# Caenorhabditis elegans unc-132 (NadR/Ttd14 AAA domain-containing protein)

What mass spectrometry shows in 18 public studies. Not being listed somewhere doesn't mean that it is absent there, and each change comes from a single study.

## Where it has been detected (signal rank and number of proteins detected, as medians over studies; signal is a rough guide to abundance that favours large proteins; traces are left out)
gonad	#860 of 2500 (1 study)
whole animal	#1400 of 4700 (2 studies, 1000 to 1800)
young adult	#1500 of 5200 (2 studies, 1400 to 1500)
whole body	#1600 of 5100 (4 studies, 1500 to 2300)
whole organism	#1800 of 4500 (5 studies, 1700 to 3000)
adult worm	#1400 of 2100 (1 study)

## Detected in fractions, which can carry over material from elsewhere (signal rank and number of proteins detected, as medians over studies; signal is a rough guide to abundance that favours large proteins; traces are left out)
whole animal, insoluble fraction	#1200 of 3900 (1 study)

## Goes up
L3 larvae (exiting dauer) vs dauer larvae [whole daf-2(e1370) mutant Caenorhabditis elegans larvae]: quantified only in L3 larva (n=3)
added Sip1 vs no added chaperone [insoluble fraction of lysate from non-synchronized hsp-17 deletion Caenorhabditis elegans heated at 37 °C]: 6.1x (n=4)

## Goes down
day 6 vs day 0, wild type [insoluble protein aggregates from Caenorhabditis elegans]: 1.5x (n=3)
day 5 vs day 1 of adulthood, wild type [whole adult C. elegans worms]: 1.6x (n=4)

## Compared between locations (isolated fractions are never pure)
gonad vs intestine, single-worm tissue [Caenorhabditis elegans]: 3.1x higher (n=6)
gonad vs intestine, tissue pooled from five worms [Caenorhabditis elegans]: 15x higher (n=4)